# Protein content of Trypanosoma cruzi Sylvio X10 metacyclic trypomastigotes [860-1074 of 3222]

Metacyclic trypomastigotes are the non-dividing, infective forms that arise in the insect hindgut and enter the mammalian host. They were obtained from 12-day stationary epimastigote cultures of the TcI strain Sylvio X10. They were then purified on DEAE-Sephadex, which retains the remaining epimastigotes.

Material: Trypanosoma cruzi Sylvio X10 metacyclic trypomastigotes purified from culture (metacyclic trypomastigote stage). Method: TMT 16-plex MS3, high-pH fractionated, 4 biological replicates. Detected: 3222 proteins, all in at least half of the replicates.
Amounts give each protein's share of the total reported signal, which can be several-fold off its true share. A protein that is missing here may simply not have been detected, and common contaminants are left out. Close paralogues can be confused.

Retrotransposon hot spot (RHS) protein (TCDM_11729): 270 ppm; glutamine synthetase (C4B63_143g20): 270 ppm; Thioredoxin domain-containing protein (TCDM_05191): 270 ppm; 40S ribosomal protein S18, putative (Tc00.1047053506679.100): 270 ppm; EF-hand domain-containing protein (C4B63_97g25): 270 ppm; Nucleosome assembly protein (C4B63_351g6): 270 ppm; Putative RNA-binding protein (C4B63_9g235): 270 ppm; Probable eukaryotic initiation factor 4A (MOQ_001322): 270 ppm; Choline dehydrogenase (TCDM_04218): 270 ppm.
Uncharacterized protein (C3747_97g183): 270 ppm; Major vault protein (TCDM_04639): 270 ppm; Uncharacterized protein (TCDM_00457): 270 ppm; Translation initiation factor (TCDM_04357): 270 ppm; Putative sec1-like protein (C4B63_81g50): 270 ppm; Alpha-1,3/1,6-mannosyltransferase ALG2 (C3747_25g16): 270 ppm; Mitochondrial processing peptidase, beta subunit, putative (Tc00.1047053511181.50): 270 ppm; Flagellar-associated PapD-like (C4B63_12g251): 270 ppm; Uncharacterized protein (C4B63_23g209): 270 ppm.
glycine--tRNA ligase (TCDM_07596): 270 ppm; Putative leucine-rich repeat protein (C4B63_21g250): 260 ppm; Importin subunit alpha (TCDM_01484): 260 ppm; Dynein light chain (TCDM_13942): 260 ppm; Putative 40S ribosomal protein S5 (C3747_172g31): 260 ppm; Proteasome subunit beta (Tc00.1047053503891.100): 260 ppm; NTF2 domain-containing protein (C3747_271g40): 260 ppm; EF-hand domain-containing family member C2 (C4B63_59g117): 260 ppm; Uncharacterized protein (C4B63_20g19): 260 ppm.
tyrosine--tRNA ligase (C4B63_52g161): 260 ppm; Putative heat shock protein DNAJ (C3747_271g49): 260 ppm; Microtubule-associated protein (C4B63_101g37): 260 ppm; MORN repeat-containing protein 1 (C3747_104g109): 260 ppm; Putative calcium-binding protein (C4B63_42g100): 260 ppm; Adenosine monophosphate deaminase (ECC02_006587): 260 ppm; Uncharacterized protein (C4B63_13g1060c): 260 ppm; Mitogen-activated protein kinase (TCDM_07669): 260 ppm; Mitochondrial RNA binding complex 1 subunit (C4B63_13g121): 260 ppm.
adenylate cyclase (C4B63_14g12): 260 ppm; Rib72 protein-like protein (C4B63_63g88): 260 ppm; Uncharacterized protein (C4B63_2g410): 260 ppm; Uncharacterized protein (C4B63_84g74): 250 ppm; General negative regulator of transcription subunit 5 (C4B63_11g50): 250 ppm; Ubiquinone biosynthesis O-methyltransferase, mitochondrial (TCDM_00051): 250 ppm; Intraflagellar transport complex B protein 46 C terminal-domain-containing protein (TCDM_01418): 250 ppm; Eukaryotic translation initiation factor 3 subunit L (TCDM_01223): 250 ppm; Fe2OG dioxygenase domain-containing protein (TCDM_06638): 250 ppm.
Putative stress-inducible protein STI1-like (C4B63_13g167): 250 ppm; Putative retrotransposon hot spot (RHS) protein (C3747_411g14): 250 ppm; Isopentenyl-diphosphate delta-isomerase (C4B63_2g354): 250 ppm; Amastin, putative (Tc00.1047053509051.20): 250 ppm; Thioredoxin domain-containing protein (TCDM_14035): 250 ppm; Putative soluble N-ethylmaleimide sensitive factor (NSF) attachment protein (C4B63_93g71): 250 ppm; cytochrome-b5 reductase (C3747_146g100): 250 ppm; Sperm microtubule inner protein 1 C-terminal domain-containing protein (Tc00.1047053503459.10): 250 ppm; AP-3 complex subunit delta (C4B63_31g60): 250 ppm.
3-methyl-2-oxobutanoate dehydrogenase (2-methylpropanoyl-transferring) (Tc00.1047053506295.160): 250 ppm; Glutamate--cysteine ligase (C4B63_116g18): 250 ppm; 19S proteasome non-atpase subunit 8 (C4B63_4g92): 250 ppm; FYVE-type domain-containing protein (C4B63_396g13): 250 ppm; Putative cell differentiation protein (C4B63_7g425): 250 ppm; Uncharacterized protein (C3747_44g125): 240 ppm; RING-type domain-containing protein (C4B63_4g533): 240 ppm; Uncharacterized protein (Tc00.1047053509331.74): 240 ppm; NTF2 domain-containing protein (TCDM_02323): 240 ppm.
Aminoglycoside phosphotransferase domain-containing protein (TCDM_08893): 240 ppm; Putative mitochondrial structure specific endonuclease I (SSE-1) (C4B63_43g142): 240 ppm; Uncharacterized protein (C4B63_40g40): 240 ppm; Uncharacterized protein (TCDM_03219): 240 ppm; RanBD1 domain-containing protein (C4B63_14g37): 240 ppm; U6 snRNA-associated Sm-like protein LSm7p (C4B63_43g1065c): 240 ppm; 3,2-trans-enoyl-CoA isomerase (TCDM_10529): 240 ppm; glycerol kinase (TCDM_00189): 240 ppm; Ankyrin repeat protein (TCDM_14247): 240 ppm.
C2 NT-type domain-containing protein (TCDM_08356): 240 ppm; Peptidyl-prolyl cis-trans isomerase (TCDM_13787): 240 ppm; Guanine nucleotide-binding protein subunit beta-like protein (C4B63_163g28): 240 ppm; DUF4833 domain-containing protein (TCDM_05593): 240 ppm; Abnormal spindle-like microcephaly-associated protein ASH domain-containing protein (TCDM_08622): 240 ppm; Uncharacterized protein (C4B63_61g72): 240 ppm; Uncharacterized protein (C3747_70g574c): 240 ppm; Right handed beta helix domain-containing protein (C4B63_7g258): 240 ppm; Hemagluttinin family protein (C4B63_21g284): 240 ppm.
Putative Cytoplasmic dynein 2 heavy chain (DYNC2H1) (C4B63_7g404): 240 ppm; Putative cysteine proteinase (C4B63_163g41): 240 ppm; Putative glutamamyl carboxypeptidase (C4B63_431g2): 240 ppm; Calcium-transporting ATPase (sca1): 240 ppm; Developmentally regulated GTP-binding protein (TCDM_06584): 230 ppm; Trans-sialidase (C4B63_26g280): 230 ppm; Serine-threonine kinase receptor-associated protein (TCDM_04541): 230 ppm; Kinesin-like protein (C4B63_46g15): 230 ppm; Chaperonin HSP60/CNP60 (TCDM_02151): 230 ppm.
Trypanosoma Tc-38 (p38) protein domain-containing protein (ECC02_002029): 230 ppm; Flagella associated protein (C4B63_40g29): 230 ppm; Uncharacterized protein (Tc00.1047053511277.340): 230 ppm; Uncharacterized protein (TCDM_02234): 230 ppm; CRAL-TRIO domain-containing protein (TCDM_00135): 230 ppm; Uncharacterized protein (Tc00.1047053510575.20): 230 ppm; GMP phosphodiesterase delta subunit domain-containing protein (C4B63_9g244): 230 ppm; Putative heat shock protein DNAJ (C3747_137g102): 230 ppm; Putative N-acetyltransferase complex ARD1 subunit (C3747_200g7): 230 ppm.
Uncharacterized protein (C4B63_28g81): 230 ppm; Calmodulin, putative (Tc00.1047053508461.380): 230 ppm; CBS domain-containing protein (TCDM_03640): 230 ppm; SURF1-like protein (TCDM_07735): 230 ppm; Lebercilin domain-containing protein (TCDM_10925): 230 ppm; WD repeat-containing protein 19 (TCDM_02041): 230 ppm; Signal recognition particle subunit SRP68 (C4B63_7g234): 230 ppm; tryptophan--tRNA ligase (Tc00.1047053510647.30): 230 ppm; U2 splicing auxiliary factor, putative (Tc00.1047053503577.20): 230 ppm.
Putative 40S ribosomal protein S15A (C3747_13g841c): 230 ppm; Obg-like ATPase 1 (Q6Y633): 230 ppm; sterol 22-desaturase (ECC02_000357): 230 ppm; Putative RNA-binding protein (C4B63_18g278): 230 ppm; Mu-adaptin 1 (TCDM_02614): 230 ppm; Cytosolic Fe-S cluster assembly factor NUBP1 homolog (C3747_7g278): 230 ppm; Putative eukaryotic translation initiation factor 5 (C4B63_47g55): 230 ppm; Proteasome regulatory non-ATPase subunit 11 (MOQ_003329): 230 ppm; Mitochondrial ATP synthase epsilon chain (Tc00.1047053508661.34): 230 ppm.
Cilia- and flagella-associated protein 206 (C4B63_61g134): 230 ppm; Putative phosphonopyruvate decarboxylase (C4B63_6g444): 230 ppm; Uncharacterized protein (C4B63_24g1258c): 230 ppm; Coiled-coil domain-containing protein 39 (TCDM_05559): 220 ppm; 4E-interacting protein (C3747_1g170): 220 ppm; Uncharacterized protein (C3747_6g225): 220 ppm; Putative 60S ribosomal protein L36 (C3747_99g670c): 220 ppm; Multidrug resistance protein E (TCDM_04857): 220 ppm; Nexin-dynein regulatory complex 4 (C4B63_233g11): 220 ppm.
Putative epsin (C4B63_19g80): 220 ppm; EF-hand domain-containing protein (TCDM_00077): 220 ppm; Putative universal minicircle sequence binding protein (C4B63_48g132): 220 ppm; Importin N-terminal domain-containing protein (C4B63_24g190): 220 ppm; short-chain 2-methylacyl-CoA dehydrogenase (C4B63_2g823): 220 ppm; Uncharacterized protein (C4B63_6g409): 220 ppm; Uncharacterized protein (C3747_148g106): 220 ppm; Present in the outer mitochondrial membrane proteome 7 (C4B63_2g779): 220 ppm; Ribulose-phosphate 3-epimerase (Tc00.1047053509213.70): 220 ppm.
Uncharacterized protein (TCDM_08397): 220 ppm; Letm1 RBD domain-containing protein (ECC02_007307): 220 ppm; Uncharacterized protein (C4B63_55g168): 220 ppm; HECT-type E3 ubiquitin transferase (C4B63_17g98): 220 ppm; Eukaryotic translation initiation factor 3 subunit k (C3747_12g340): 220 ppm; Uncharacterized protein (TCDM_07383): 220 ppm; Small nuclear ribonucleoprotein Sm D2 (Tc00.1047053508667.49): 220 ppm; Proteasome subunit beta (Tc00.1047053509429.110): 220 ppm; 60S ribosomal protein L12, putative (Tc00.1047053511071.171): 220 ppm.
C2 domain-containing protein (TCDM_01149): 220 ppm; Calcium-transporting ATPase (TCDM_01713): 220 ppm; MIF4G domain-containing protein (TCDM_03311): 220 ppm; Putative cleavage and polyadenylation specificity factor-like protein (C4B63_17g128): 220 ppm; Putative ribose-phosphate pyrophosphokinase (C4B63_31g109): 220 ppm; Histone H2A (h2a): 220 ppm; cysteine desulfurase (C4B63_19g30): 220 ppm; Heterogeneous nuclear ribonucleoprotein H/F (TCDM_07178): 220 ppm; Uncharacterized protein (TCDM_01810): 220 ppm.
Prefoldin subunit 2 (TCDM_14024): 220 ppm; Gamma-soluble NSF attachment protein (Tc00.1047053504105.190): 220 ppm; C2 domain-containing protein (C4B63_44g188): 220 ppm; Calpain cysteine peptidase (TCDM_04625): 220 ppm; CCR4-NOT transcription complex subunit 10 (TCDM_03446): 220 ppm; Carnitine/choline acetyltransferase, putative (Tc00.1047053509999.90): 220 ppm; RRM domain-containing protein (C4B63_23g29): 220 ppm; Putative ras-related protein RAB5B (C3747_55g15): 220 ppm; Calpain catalytic domain-containing protein (C4B63_17g84): 220 ppm.
Uncharacterized protein (C4B63_4g269): 210 ppm; EF-hand domain-containing protein (C4B63_63g39): 210 ppm; Retrotransposon hot spot (RHS) protein (TCDM_06700): 210 ppm; Putative nucleosome assembly protein (C4B63_304g13): 210 ppm; Guide RNA associated protein, GAP2 (Tc00.1047053511815.40): 210 ppm; Uncharacterized protein (C4B63_84g75): 210 ppm; Bromo domain-containing protein (TCDM_14496): 210 ppm; Flagellar Member 3 (C4B63_55g181): 210 ppm; Ribosomal protein S10p/S20 (C3747_116g35): 210 ppm.
RRM domain-containing protein (C3747_140g67): 210 ppm; Putative ribosomal P protein AGP2beta-1 (C4B63_354g9): 210 ppm; SNAP protein (TCDM_05801): 210 ppm; peptidylprolyl isomerase (C4B63_157g28): 210 ppm; ADP-ribosylation factor-like protein 1 (TCDM_14519): 210 ppm; Succinate dehydrogenase subunit (ECC02_000697): 210 ppm; Putative glutamamyl carboxypeptidase (C4B63_336g5): 210 ppm; Putative pantothenate kinase subunit (C4B63_112g23): 210 ppm; Tetratricopeptide repeat protein 29 (C3747_20g38): 210 ppm.
Putative cytoplasmic translation machinery associated protein (C3747_44g21): 210 ppm; Tetratricopeptide repeat protein 21B (TCDM_07712): 210 ppm; C3H1-type domain-containing protein (TCDM_11532): 210 ppm; Small ubiquitin protein (TCDM_14309): 210 ppm; Putative antigenic protein (C4B63_7g203): 210 ppm; OCRE domain-containing protein (C4B63_192g14): 210 ppm; Flagellar attachment zone protein 1 conserved domain-containing protein (C4B63_24g202): 210 ppm; Putative haloacid dehalogenase-like hydrolase (C4B63_6g146): 210 ppm; Proteasome regulatory non-ATPase subunit 7 (TCDM_05794): 210 ppm.
Trichohyalin-plectin-homology domain-containing protein (TCDM_03836): 210 ppm; RNA helicase (C4B63_56g46): 210 ppm; Sialidase domain-containing protein (TCDM_12147): 200 ppm; DNA topoisomerase (C4B63_58g50): 200 ppm; Trypanosoma Tc-38 (p38) protein domain-containing protein (C3747_234g49): 200 ppm; Eukaryotic peptide chain release factor GTP-binding subunit (Tc00.1047053508041.60): 200 ppm; Putative cystathionine beta-synthase (C3747_501g7): 200 ppm; V-type proton ATPase subunit G (C3747_21g16): 200 ppm; Dynein regulatory complex subunit 2 (TCDM_08593): 200 ppm.
Uncharacterized protein (Tc00.1047053507159.30): 200 ppm; Uncharacterized protein (C4B63_101g13): 200 ppm; c-Myc-binding protein (C3747_1g1744c): 200 ppm; aspartate carbamoyltransferase (C4B63_31g264): 200 ppm; Putative RNA-binding protein (C4B63_2g50): 200 ppm; Putative enoyl-CoA hydratase, mitochondrial (C3747_18g145): 200 ppm; Putative retrotransposon hot spot (RHS) protein (C4B63_105g68): 200 ppm; Putative 35 kDa cyclophilin (C4B63_69g27): 200 ppm; Uncharacterized protein (C3747_2g481): 200 ppm.
N-terminal region of Chorein, a TM vesicle-mediated sorter family protein (Tc00.1047053507083.109): 200 ppm; Sec1 family transport protein (TCDM_07923): 200 ppm; Mitochondrial ATP-dependent zinc metallopeptidase (TCDM_07302): 200 ppm; UTP-monosaccharide-1-phosphate uridylyltransferase (TCDM_05134): 200 ppm; phenylalanine--tRNA ligase (Tc00.1047053511727.140): 200 ppm; Putative Cytoplasmic dynein 2 heavy chain (DYNC2H1) (C3747_235g11): 200 ppm; Uncharacterized protein (C4B63_19g271): 200 ppm; ODAD1 central coiled coil region domain-containing protein (TCDM_08833): 200 ppm.